Title: Vibrio cholerae Phosphoenolpyruvate carboxykinase (ATP) (pckA) [Q9KNK0]

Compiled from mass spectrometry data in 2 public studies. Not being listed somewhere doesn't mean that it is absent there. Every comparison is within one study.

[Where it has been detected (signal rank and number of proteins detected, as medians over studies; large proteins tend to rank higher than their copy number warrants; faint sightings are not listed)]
  cultured cells  no. 37 of 2200 (1 study)

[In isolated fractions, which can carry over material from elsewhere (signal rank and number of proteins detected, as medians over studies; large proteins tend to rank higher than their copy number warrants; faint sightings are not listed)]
  cultured cells, membranes  no. 75 of 1700 (1 study)

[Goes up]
  Vibrio cholerae cells; rpoN knockout vs wild type: 1.5× (n=4)